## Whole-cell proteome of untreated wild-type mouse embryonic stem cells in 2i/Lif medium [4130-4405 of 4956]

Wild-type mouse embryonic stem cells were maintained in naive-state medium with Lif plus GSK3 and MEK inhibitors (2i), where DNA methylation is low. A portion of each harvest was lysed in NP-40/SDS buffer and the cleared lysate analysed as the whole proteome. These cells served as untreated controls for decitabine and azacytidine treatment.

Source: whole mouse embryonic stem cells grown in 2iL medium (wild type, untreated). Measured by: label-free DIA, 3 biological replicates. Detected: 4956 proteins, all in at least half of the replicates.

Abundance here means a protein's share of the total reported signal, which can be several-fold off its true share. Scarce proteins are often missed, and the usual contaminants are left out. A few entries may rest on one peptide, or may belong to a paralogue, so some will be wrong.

| gene | accession | description | share (ppm) | detected in |
| --- | --- | --- | --- | --- |
| Atpaf2 | Q91YY4 | ATP synthase mitochondrial F1 complex assembly factor 2 | 16 | 2/3 |
| Ino80 | Q6ZPV2 | Chromatin-remodeling ATPase INO80 | 16 | 2/3 |
| Nemp1 | Q6ZQE4 | Nuclear envelope integral membrane protein 1 | 16 | 2/3 |
| Polr2g | P62488 | DNA-directed RNA polymerase II subunit RPB7 | 16 | 2/3 |
| Myo5a | Q99104 | Unconventional myosin-Va | 16 | 2/3 |
| Ccdc12 | Q8R344 | Coiled-coil domain-containing protein 12 | 16 | 2/3 |
| Ccdc71 | Q8VEG0 | Coiled-coil domain-containing protein 71 | 16 | 2/3 |
| Myo6 | Q64331 | Unconventional myosin-VI | 16 | 2/3 |
| Vps54 | Q5SPW0 | Vacuolar protein sorting-associated protein 54 | 16 | 2/3 |
| Slc15a4 | Q91W98 | Solute carrier family 15 member 4 | 16 | 2/3 |
| Mrps11 | Q9DCA2 | Small ribosomal subunit protein uS11m | 16 | 2/3 |
| Fam53c | Q8BXQ8 | Protein FAM53C | 16 | 2/3 |
| Vps45 | P97390 | Vacuolar protein sorting-associated protein 45 | 16 | 2/3 |
| Osbpl3 | Q9DBS9 | Oxysterol-binding protein-related protein 3 | 16 | 2/3 |
| Ctu1 | Q99J10 | Cytoplasmic tRNA 2-thiolation protein 1 | 16 | 2/3 |
| Appbp2 | Q9DAX9 | Amyloid protein-binding protein 2 | 16 | 2/3 |
| Ap1g2 | O88512 | AP-1 complex subunit gamma-like 2 | 16 | 2/3 |
| Kif18a | Q91WD7 | Kinesin-like protein KIF18A | 16 | 2/3 |
| Mrps6 | P58064 | Small ribosomal subunit protein bS6m | 16 | 2/3 |
| Pop5 | Q9DB28 | Ribonuclease P/MRP protein subunit POP5 | 16 | 3/3 |
| Plcg2 | Q8CIH5 | 1-phosphatidylinositol 4,5-bisphosphate phosphodiesterase gamma-2 | 16 | 2/3 |
| Brms1l | Q3U1T3 | Breast cancer metastasis-suppressor 1-like protein | 16 | 2/3 |
| Gkap1 | Q9JMB0 | G kinase-anchoring protein 1 | 15 | 2/3 |
| Apbb2 | Q9DBR4 | Amyloid beta precursor protein binding family B member 2 | 15 | 2/3 |
| Wdr83 | Q9DAJ4 | WD repeat domain-containing protein 83 | 15 | 2/3 |
| Dip2a | Q8BWT5 | Disco-interacting protein 2 homolog A | 15 | 2/3 |
| Tram2 | Q924Z5 | Translocating chain-associated membrane protein 2 | 15 | 2/3 |
| Spats2l | Q91WJ7 | SPATS2-like protein | 15 | 2/3 |
| Pitpna | P53810 | Phosphatidylinositol transfer protein alpha isoform | 15 | 2/3 |
| Raph1 | F2Z3U3 | Ras association (RalGDS/AF-6) and pleckstrin homology domains 1 | 15 | 2/3 |
| Znf771 | Q8BJ90 | Zinc finger protein 771 | 15 | 2/3 |
| Trappc8 | A0A286YCX6 | Trafficking protein particle complex 8 | 15 | 2/3 |
| Arhgap12 | Q8C0D4 | Rho GTPase-activating protein 12 | 15 | 2/3 |
| Rbm47 | Q91WT8 | RNA-binding protein 47 | 15 | 3/3 |
| Ddc | O88533 | Aromatic-L-amino-acid decarboxylase | 15 | 2/3 |
| Foxn2 | E9Q7L6 | Forkhead box N2 | 15 | 2/3 |
| Clptm1l | Q8BXA5 | Lipid scramblase CLPTM1L | 15 | 2/3 |
| Shroom2 | A2ALU4 | Protein Shroom2 | 15 | 3/3 |
| Ldb1 | P70662 | LIM domain-binding protein 1 | 15 | 2/3 |
| Fbxo5 | Q7TSG3 | F-box only protein 5 | 15 | 2/3 |
| Kpna3 | O35344 | Importin subunit alpha-4 | 15 | 3/3 |
| Paip1 | Q8VE62 | Polyadenylate-binding protein-interacting protein 1 | 15 | 2/3 |
| Pigt | Q8BXQ2 | GPI-anchor transamidase component PIGT | 15 | 2/3 |
| Ostf1 | Q62422 | Osteoclast-stimulating factor 1 | 15 | 2/3 |
| R3hdm1 | E9Q9Q2 | R3H domain containing 1 | 15 | 2/3 |
| Lmtk2 | Q3TYD6 | Serine/threonine-protein kinase LMTK2 | 15 | 2/3 |
| Slc11a2 | P49282 | Natural resistance-associated macrophage protein 2 | 15 | 2/3 |
| Sugp2 | Q8CH09 | SURP and G-patch domain-containing protein 2 | 15 | 2/3 |
| Lonp2 | Q9DBN5 | Lon protease homolog 2, peroxisomal | 15 | 2/3 |
| Psme2 | P97372 | Proteasome activator complex subunit 2 | 15 | 2/3 |
| Zfp36l1 | P23950 | mRNA decay activator protein ZFP36L1 | 15 | 2/3 |
| Gtf3c1 | Q8K284 | General transcription factor 3C polypeptide 1 | 15 | 2/3 |
| Eya3 | P97480 | Protein phosphatase EYA3 | 15 | 2/3 |
| Mef2d | Q63943 | Myocyte-specific enhancer factor 2D | 15 | 2/3 |
| Fam118b | Q8C569 | Protein FAM118B | 15 | 2/3 |
| Degs1 | O09005 | Sphingolipid delta(4)-desaturase DES1 | 15 | 2/3 |
| Rp2 | Q9EPK2 | Protein XRP2 | 15 | 2/3 |
| Rad17 | Q6NXW6 | Cell cycle checkpoint protein RAD17 | 15 | 2/3 |
| Herc2 | Q4U2R1 | E3 ubiquitin-protein ligase HERC2 | 15 | 2/3 |
| Cystm1 | Q8K353 | Cysteine-rich and transmembrane domain-containing protein 1 | 15 | 3/3 |
| Ipo13 | Q8K0C1 | Importin-13 | 15 | 3/3 |
| Gpatch4 | Q3TFK5 | G patch domain-containing protein 4 | 15 | 3/3 |
| Nfx1 | B1AY10 | Transcriptional repressor NF-X1 | 15 | 2/3 |
| Zfhx2 | Q2MHN3 | Zinc finger homeobox protein 2 | 15 | 2/3 |
| Adam17 | Q9Z0F8 | Disintegrin and metalloproteinase domain-containing protein 17 | 15 | 2/3 |
| Stx12 | Q9ER00 | Syntaxin-12 | 15 | 2/3 |
| Ncaph2 | Q8BSP2 | Condensin-2 complex subunit H2 | 15 | 2/3 |
| Vps28 | Q9D1C8 | Vacuolar protein sorting-associated protein 28 homolog | 15 | 2/3 |
| Grpel2 | O88396 | GrpE protein homolog 2, mitochondrial | 15 | 3/3 |
| Ddx28 | Q9CWT6 | Probable ATP-dependent RNA helicase DDX28 | 15 | 2/3 |
| Slc25a16 | Q8C0K5 | Solute carrier family 25 member 16 | 15 | 2/3 |
| Def6 | Q8C2K1 | Differentially expressed in FDCP 6 | 15 | 2/3 |
| Cox19 | Q8K0C8 | Cytochrome c oxidase assembly protein COX19 | 15 | 2/3 |
| 1110065P20Rik | V9GXF1 | RIKEN cDNA 1110065P20 gene | 15 | 2/3 |
| Golph3l | Q8R088 | Golgi phosphoprotein 3-like | 15 | 2/3 |
| Ehhadh | Q9DBM2 | Peroxisomal bifunctional enzyme | 15 | 2/3 |
| Zmym5 | Q3U2E2 | Zinc finger MYM-type protein 5 | 15 | 2/3 |
| Mydgf | Q9CPT4 | Myeloid-derived growth factor | 15 | 2/3 |
| Homer3 | Q99JP6 | Homer protein homolog 3 | 15 | 2/3 |
| Cul4a | Q3TCH7 | Cullin-4A | 15 | 2/3 |
| Sos1 | Q62245 | Son of sevenless homolog 1 | 15 | 2/3 |
| Polb | Q8K409 | DNA polymerase beta | 15 | 2/3 |
| Magt1 | Q9CQY5 | Dolichyl-diphosphooligosaccharide--protein glycosyltransferase subunit MAGT1 | 15 | 2/3 |
| Cnot6l | Q8VEG6 | CCR4-NOT transcription complex subunit 6-like | 15 | 2/3 |
| Ttc13 | A0A1L1SSC7 | Tetratricopeptide repeat domain 13 | 15 | 2/3 |
| Klhl42 | Q8BFQ9 | Kelch-like protein 42 | 15 | 2/3 |
| Aktip | Q64362 | AKT-interacting protein | 15 | 2/3 |
| Rnf169 | E9Q7F2 | E3 ubiquitin-protein ligase RNF169 | 15 | 2/3 |
| Pkp2 | Q9CQ73 | Plakophilin-2 | 15 | 2/3 |
| Gba1 | P17439 | Lysosomal acid glucosylceramidase | 15 | 2/3 |
| Arhgap21 | Q6DFV3 | Rho GTPase-activating protein 21 | 15 | 3/3 |
| Eras | Q7TN89 | GTPase ERas | 15 | 2/3 |
| Wdr7 | Q920I9 | WD repeat-containing protein 7 | 15 | 2/3 |
| Epc2 | Q8C0I4 | Enhancer of polycomb homolog 2 | 15 | 2/3 |
| Rad18 | Q9QXK2 | E3 ubiquitin-protein ligase RAD18 | 15 | 2/3 |
| Zfp809 | G3X9G7 | Zinc finger protein 809 | 15 | 2/3 |
| Avl9 | Q80U56 | Late secretory pathway protein AVL9 homolog | 15 | 2/3 |
| Golph3 | Q9CRA5 | Golgi phosphoprotein 3 | 15 | 2/3 |
| Gtf2h1 | Q9DBA9 | General transcription factor IIH subunit 1 | 15 | 2/3 |
| Mbd2 | Q9Z2E1 | Methyl-CpG-binding domain protein 2 | 15 | 2/3 |
| Pter | Q60866 | N-acetyltaurine hydrolase | 15 | 2/3 |
| Ly75 | Q60767 | Lymphocyte antigen 75 | 14 | 2/3 |
| Esco2 | Q8CIB9 | N-acetyltransferase ESCO2 | 14 | 2/3 |
| Hmg20b | Q9Z104 | SWI/SNF-related matrix-associated actin-dependent regulator of chromatin subfamily E member 1-related | 14 | 2/3 |
| Osbpl7 | A2A716 | Oxysterol-binding protein | 14 | 2/3 |
| Yju2 | Q9D6J3 | Splicing factor YJU2 | 14 | 2/3 |
| Zmat2 | Q9CPW7 | Zinc finger matrin-type protein 2 | 14 | 2/3 |
| Zfp977 | L7N2E7 | Zinc finger protein 977 | 14 | 2/3 |
| Mvk | Q9R008 | Mevalonate kinase | 14 | 2/3 |
| Crbn | Q8C7D2 | Protein cereblon | 14 | 2/3 |
| Rbm12b2 | Q66JV4 | RNA-binding protein 12B-B | 14 | 2/3 |
| Mllt1 | Q9ERL0 | Btk-PH-domain binding protein | 14 | 2/3 |
| Pdcd6 | P12815 | Programmed cell death protein 6 | 14 | 2/3 |
| Lsm11 | Q8BUV6 | U7 snRNA-associated Sm-like protein LSm11 | 14 | 2/3 |
| Hjurp | Q6PG16 | Holliday junction recognition protein | 14 | 2/3 |
| Polr2m | Q6P6I6 | DNA-directed RNA polymerase II subunit GRINL1A | 14 | 2/3 |
| Hdac4 | Q6NZM9 | Histone deacetylase 4 | 14 | 2/3 |
| Ubl7 | Q91W67 | Ubiquitin-like protein 7 | 14 | 2/3 |
| Msantd7 | Q3UDN3 | Myb/SANT DNA binding domain containing 7 | 14 | 2/3 |
| Casp8ap2 | Q9WUF3 | CASP8-associated protein 2 | 14 | 2/3 |
| Wdr37 | Q8CBE3 | WD repeat-containing protein 37 | 14 | 2/3 |
| Wac | Q924H7 | WW domain-containing adapter protein with coiled-coil | 14 | 2/3 |
| Ints12 | Q9D168 | Integrator complex subunit 12 | 14 | 2/3 |
| R3hcc1l | Q8BJM3 | Coiled-coil domain-containing protein R3HCC1L | 14 | 2/3 |
| Ei24 | Q61070 | Etoposide-induced protein 2.4 | 14 | 2/3 |
| Rasa1 | E9PYG6 | Ras GTPase-activating protein 1 | 14 | 2/3 |
| Mterf4 | Q8BVN4 | Transcription termination factor 4, mitochondrial | 14 | 2/3 |
| Rbl1 | Q64701 | Retinoblastoma-like protein 1 | 14 | 2/3 |
| Alg8 | Q6P8H8 | Dolichyl pyrophosphate Glc1Man9GlcNAc2 alpha-1,3-glucosyltransferase | 14 | 2/3 |
| Ccna2 | P51943 | Cyclin-A2 | 14 | 2/3 |
| Krtcap2 | Q5RL79 | Dolichyl-diphosphooligosaccharide--protein glycosyltransferase subunit KCP2 | 14 | 2/3 |
| Mrpl48 | Q8JZS9 | Large ribosomal subunit protein mL48 | 14 | 2/3 |
| Gpbp1 | Q6NXH3 | Vasculin | 14 | 2/3 |
| Acot13 | Q9CQR4 | Acyl-coenzyme A thioesterase 13 | 14 | 2/3 |
| Cttnbp2nl | Q99LJ0 | CTTNBP2 N-terminal-like protein | 14 | 2/3 |
| Vps13c | Q8BX70 | Intermembrane lipid transfer protein VPS13C | 14 | 2/3 |
| Nkrf | Q8BY02 | NF-kappa-B-repressing factor | 14 | 2/3 |
| Fkbp6 | Q91XW8 | Inactive peptidyl-prolyl cis-trans isomerase FKBP6 | 14 | 2/3 |
| Tnrc6a | Q3UHK8 | Trinucleotide repeat-containing gene 6A protein | 14 | 2/3 |
| Lypla2 | Q9WTL7 | Acyl-protein thioesterase 2 | 14 | 2/3 |
| Qrsl1 | Q9CZN8 | Glutamyl-tRNA(Gln) amidotransferase subunit A, mitochondrial | 14 | 2/3 |
| Siva1 | O54926 | Apoptosis regulatory protein Siva | 14 | 2/3 |
| Selenof | Q9ERR7 | Selenoprotein F | 14 | 2/3 |
| Ambra1 | A2AH22 | Activating molecule in BECN1-regulated autophagy protein 1 | 14 | 2/3 |
| Ndufb1 | P0DN34 | NADH dehydrogenase [ubiquinone] 1 beta subcomplex subunit 1 | 14 | 2/3 |
| 5031439G07Rik | B1APX2 | RIKEN cDNA 5031439G07 gene | 14 | 2/3 |
| Dtwd2 | Q9D0U1 | tRNA-uridine aminocarboxypropyltransferase 2 | 14 | 2/3 |
| Mcrip1 | Q3UGS4 | Mapk-regulated corepressor-interacting protein 1 | 14 | 2/3 |
| Pbx2 | O35984 | Pre-B-cell leukemia transcription factor 2 | 14 | 2/3 |
| Reep5 | Q60870 | Receptor expression-enhancing protein 5 | 14 | 2/3 |
| Anxa8 | O35640 | Annexin A8 | 14 | 2/3 |
| Q9CR55 | Q9CR55 | UPF0547 protein C16orf87 homolog | 14 | 2/3 |
| Rdh13 | Q8CEE7 | Retinol dehydrogenase 13 | 14 | 2/3 |
| Dus2 | Q9D7B1 | tRNA-dihydrouridine(20) synthase [NAD(P)+]-like | 14 | 2/3 |
| Arpin | Q9D0A3 | Arpin | 14 | 2/3 |
| Pomgnt1 | Q91X88 | Protein O-linked-mannose beta-1,2-N-acetylglucosaminyltransferase 1 | 14 | 2/3 |
| Lage3 | Q9CR70 | EKC/KEOPS complex subunit Lage3 | 14 | 2/3 |
| Znf318 | Q99PP2 | Zinc finger protein 318 | 14 | 2/3 |
| Ampd3 | O08739 | AMP deaminase 3 | 14 | 2/3 |
| Exog | Q8C163 | Nuclease EXOG, mitochondrial | 14 | 2/3 |
| Prkcd | P28867 | Protein kinase C delta type | 14 | 2/3 |
| Coq7 | P97478 | NADPH-dependent 3-demethoxyubiquinone 3-hydroxylase, mitochondrial | 14 | 2/3 |
| Ggct | Q9D7X8 | Gamma-glutamylcyclotransferase | 14 | 2/3 |
| Dcp1a | Q91YD3 | mRNA-decapping enzyme 1A | 14 | 2/3 |
| Rad54l | P70270 | DNA repair and recombination protein RAD54-like | 14 | 2/3 |
| Plekhg3 | Q4VAC9 | Pleckstrin homology domain-containing family G member 3 | 14 | 2/3 |
| Scarb2 | O35114 | Lysosome membrane protein 2 | 14 | 2/3 |
| Cyp4f16 | Q99N17 | Cytochrome P450 CYP4F16 | 14 | 2/3 |
| Vps18 | Q8R307 | Vacuolar protein sorting-associated protein 18 homolog | 14 | 3/3 |
| Arnt | P53762 | Aryl hydrocarbon receptor nuclear translocator | 14 | 2/3 |
| Ube2j2 | Q6P073 | Ubiquitin-conjugating enzyme E2 J2 | 14 | 2/3 |
| Cep76 | Q0VEJ0 | Centrosomal protein of 76 kDa | 14 | 2/3 |
| Mapk8 | Q91Y86 | Mitogen-activated protein kinase 8 | 14 | 2/3 |
| Nkiras2 | Q9CR56 | NF-kappa-B inhibitor-interacting Ras-like protein 2 | 14 | 2/3 |
| Taf5 | Q8C092 | Transcription initiation factor TFIID subunit 5 | 14 | 2/3 |
| Ap1m2 | Q9WVP1 | AP-1 complex subunit mu-2 | 13 | 2/3 |
| Dhps | Q3TXU5 | Deoxyhypusine synthase | 13 | 2/3 |
| Gltp | Q9JL62 | Glycolipid transfer protein | 13 | 2/3 |
| Kif14 | L0N7N1 | Kinesin-like protein KIF14 | 13 | 2/3 |
| Sel1l | Q9Z2G6 | Protein sel-1 homolog 1 | 13 | 2/3 |
| Pop4 | Q9CR08 | Ribonuclease P protein subunit p29 | 13 | 2/3 |
| Pex11b | Q9Z210 | Peroxisomal membrane protein 11B | 13 | 2/3 |
| Ep300 | B2RWS6 | Histone acetyltransferase p300 | 13 | 2/3 |
| Adat1 | Q9JHI2 | tRNA-specific adenosine deaminase 1 | 13 | 2/3 |
| Misp3 | A0A087WQ89 | MISP family member 3 | 13 | 3/3 |
| Dhx57 | Q6P5D3 | Putative ATP-dependent RNA helicase DHX57 | 13 | 2/3 |
| Gpa33 | Q9JKA5 | Cell surface A33 antigen | 13 | 2/3 |
| Cenpa | O35216 | Histone H3-like centromeric protein A | 13 | 2/3 |
| Ccp110 | Q7TSH4 | Centriolar coiled-coil protein of 110 kDa | 13 | 2/3 |
| Tmed7 | D3YZZ5 | Transmembrane emp24 domain-containing protein 7 | 13 | 2/3 |
| Akap8l | Q9R0L7 | A-kinase anchor protein 8-like | 13 | 2/3 |
| Stag3 | O70576 | Cohesin subunit SA-3 | 13 | 2/3 |
| Taf13 | P61216 | Transcription initiation factor TFIID subunit 13 | 13 | 2/3 |
| Limk2 | O54785 | LIM domain kinase 2 | 13 | 2/3 |
| Atp2c1 | Q80XR2 | Calcium-transporting ATPase type 2C member 1 | 13 | 2/3 |
| Yy1 | Q00899 | Transcriptional repressor protein YY1 | 13 | 2/3 |
| Gpatch1 | Q9DBM1 | G patch domain-containing protein 1 | 13 | 2/3 |
| Firrm | Q3TQQ9 | FIGNL1-interacting regulator of recombination and mitosis | 13 | 2/3 |
| Als2 | Q920R0 | Alsin | 13 | 2/3 |
| Ubr7 | Q8BU04 | Putative E3 ubiquitin-protein ligase UBR7 | 13 | 2/3 |
| Bcl9 | Q9D219 | B-cell CLL/lymphoma 9 protein | 13 | 2/3 |
| Galm | Q8K157 | Galactose mutarotase | 13 | 2/3 |
| Cbx2 | P30658 | Chromobox protein homolog 2 | 13 | 3/3 |
| Rbck1 | Q9WUB0 | RanBP-type and C3HC4-type zinc finger-containing protein 1 | 13 | 2/3 |
| Kdm8 | Q9CXT6 | Bifunctional peptidase and arginyl-hydroxylase JMJD5 | 13 | 2/3 |
| P33monox | Q9DBN4 | Putative monooxygenase p33MONOX | 13 | 2/3 |
| Plcg1 | Q62077 | 1-phosphatidylinositol 4,5-bisphosphate phosphodiesterase gamma-1 | 13 | 2/3 |
| Pigh | Q5M9N4 | Phosphatidylinositol N-acetylglucosaminyltransferase subunit H | 13 | 2/3 |
| Ndrg1 | Q62433 | Protein NDRG1 | 13 | 2/3 |
| Qsox2 | Q3TMX7 | Sulfhydryl oxidase 2 | 13 | 2/3 |
| Neil1 | Q8K4Q6 | Endonuclease 8-like 1 | 13 | 2/3 |
| Grk6 | O70293 | G protein-coupled receptor kinase 6 | 13 | 2/3 |
| Rchy1 | Q9CR50 | RING finger and CHY zinc finger domain-containing protein 1 | 13 | 2/3 |
| Vamp7 | P70280 | Vesicle-associated membrane protein 7 | 13 | 2/3 |
| Niban1 | Q3UW53 | Protein Niban 1 | 13 | 2/3 |
| Mapk8ip1 | Q9WVI9 | C-Jun-amino-terminal kinase-interacting protein 1 | 13 | 3/3 |
| Hgh1 | Q8C3I8 | Protein HGH1 homolog | 13 | 2/3 |
| Abcb6 | Q9DC29 | ATP-binding cassette sub-family B member 6 | 13 | 2/3 |
| Ptpn21 | Q62136 | Tyrosine-protein phosphatase non-receptor type 21 | 13 | 2/3 |
| Phc1 | Q64028 | Polyhomeotic-like protein 1 | 13 | 2/3 |
| Dhrs13 | Q5SS80 | Dehydrogenase/reductase SDR family member 13 | 13 | 2/3 |
| Znf451 | Q8C0P7 | E3 SUMO-protein ligase ZNF451 | 13 | 2/3 |
| Itgb5 | O70309 | Integrin beta-5 | 13 | 2/3 |
| Tsen2 | Q6P7W5 | tRNA-splicing endonuclease subunit Sen2 | 13 | 2/3 |
| Kbtbd7 | G5E8C2 | Kelch repeat and BTB (POZ) domain containing 7 | 13 | 2/3 |
| Mphosph6 | Q9D1Q1 | M-phase phosphoprotein 6 | 13 | 2/3 |
| Szrd1 | Q6NXN1 | SUZ RNA-binding domain-containing | 13 | 3/3 |
| Tmf1 | B9EKI3 | TATA element modulatory factor | 13 | 2/3 |
| Rfk | Q8CFV9 | Riboflavin kinase | 13 | 2/3 |
| Pank3 | Q8R2W9 | Pantothenate kinase 3 | 13 | 2/3 |
| Mrgbp | Q9DAT2 | MRG/MORF4L-binding protein | 13 | 3/3 |
| Ythdc1 | E9Q5K9 | YTH domain-containing protein 1 | 13 | 2/3 |
| Cdyl2 | Q9D5D8 | Chromodomain Y-like protein 2 | 13 | 2/3 |
| Utrn | E9Q6R7 | Utrophin | 13 | 2/3 |
| Pcca | Q91ZA3 | Propionyl-CoA carboxylase alpha chain, mitochondrial | 13 | 2/3 |
| Zrsr2 | Q62377 | U2 small nuclear ribonucleoprotein auxiliary factor 35 kDa subunit-related protein 2 | 13 | 2/3 |
| Kifap3 | P70188 | Kinesin-associated protein 3 | 13 | 2/3 |
| Tp53rkb | Q99PW4 | EKC/KEOPS complex subunit Tp53rkb | 13 | 2/3 |
| Mbnl2 | Q8C181 | Muscleblind-like protein 2 | 13 | 2/3 |
| Arid3a | Q62431 | AT-rich interactive domain-containing protein 3A | 13 | 3/3 |
| Tmx3 | Q8BXZ1 | Protein disulfide-isomerase TMX3 | 13 | 2/3 |
| Dtd2 | Q8BHA3 | D-aminoacyl-tRNA deacylase 2 | 13 | 2/3 |
| Mfsd10 | Q9D2V8 | Major facilitator superfamily domain-containing protein 10 | 13 | 2/3 |
| Med6 | Q921D4 | Mediator of RNA polymerase II transcription subunit 6 | 12 | 2/3 |
| Maea | Q4VC33 | E3 ubiquitin-protein transferase MAEA | 12 | 2/3 |
| Fbxo3 | Q9DC63 | F-box only protein 3 | 12 | 2/3 |
| Atp6v0a2 | P15920 | V-type proton ATPase 116 kDa subunit a 2 | 12 | 2/3 |
| Fut8 | Q9WTS2 | Alpha-(1,6)-fucosyltransferase | 12 | 2/3 |
| Ccdc160 | Q3UYG1 | Coiled-coil domain-containing protein 160 | 12 | 2/3 |
| Dmrt1 | Q9QZ59 | Doublesex- and mab-3-related transcription factor 1 | 12 | 2/3 |
| Clspn | Q80YR7 | Claspin | 12 | 2/3 |
| Tprn | A2AI08 | Taperin | 12 | 2/3 |
| Top6bl | J3QMY9 | Type 2 DNA topoisomerase 6 subunit B-like | 12 | 2/3 |
| Slc25a40 | Q8BGP6 | Mitochondrial glutathione transporter SLC25A40 | 12 | 2/3 |
| Daxx | O35613 | Death domain-associated protein 6 | 12 | 2/3 |
| Pdzd11 | Q9CZG9 | PDZ domain-containing protein 11 | 12 | 2/3 |
| Wwc1 | Q5SXA9 | Protein KIBRA | 12 | 2/3 |
| Nsl1 | Q8K305 | Kinetochore-associated protein NSL1 homolog | 12 | 2/3 |
| Bloc1s5 | Q8R015 | Biogenesis of lysosome-related organelles complex 1 subunit 5 | 12 | 2/3 |
| Fkbpl | O35450 | FK506-binding protein-like | 12 | 2/3 |
| Arid3b | Q9Z1N7 | AT-rich interactive domain-containing protein 3B | 12 | 2/3 |
| Rdh14 | Q9ERI6 | Retinol dehydrogenase 14 | 12 | 2/3 |
| Flot2 | Q60634 | Flotillin-2 | 12 | 2/3 |
| Gas2l3 | Q3UWW6 | GAS2-like protein 3 | 12 | 2/3 |
| Agrn | A2ASQ1 | Agrin | 12 | 2/3 |
| Depdc7 | Q91WS7 | DEP domain-containing protein 7 | 12 | 2/3 |
| Npepl1 | Q6NSR8 | Probable aminopeptidase NPEPL1 | 12 | 2/3 |
| Trpc4ap | Q9JLV2 | Short transient receptor potential channel 4-associated protein | 12 | 2/3 |
| Iqgap2 | Q3UQ44 | Ras GTPase-activating-like protein IQGAP2 | 12 | 2/3 |
| Htt | P42859 | Huntingtin | 12 | 2/3 |
| Upf3b | Q3ULL6 | UPF3 regulator of nonsense transcripts homolog B (yeast) | 12 | 2/3 |
| Polr3k | Q9CQZ7 | DNA-directed RNA polymerase III subunit RPC10 | 12 | 2/3 |
| Fer | P70451 | Tyrosine-protein kinase Fer | 12 | 2/3 |
| Smim12 | Q78RX3 | Small integral membrane protein 12 | 12 | 2/3 |
| Aifm2 | Q8BUE4 | Ferroptosis suppressor protein 1 | 12 | 2/3 |
| Mkrn1 | Q9QXP6 | E3 ubiquitin-protein ligase makorin-1 | 12 | 2/3 |